**Saccharomyces cerevisiae SPP2 (Pre-mRNA-splicing factor SPP2)**

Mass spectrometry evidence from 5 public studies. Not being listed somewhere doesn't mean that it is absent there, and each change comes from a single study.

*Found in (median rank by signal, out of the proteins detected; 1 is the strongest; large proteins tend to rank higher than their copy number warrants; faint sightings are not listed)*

- cultured cells	#2200 of 3500 (3 studies, 1500 to 2400)

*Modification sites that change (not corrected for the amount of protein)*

- S117 phosphorylation (Q02521): starvation vs exponential growth, in Saccharomyces cerevisiae BY4741 cells: 2.7× lower (n=2)
- S139 phosphorylation (Q02521): rapamycin for 1 h vs untreated, in npr1 deletion cells, in Saccharomyces cerevisiae cells grown in synthetic dextrose complete medium: 1.8× lower (n=3)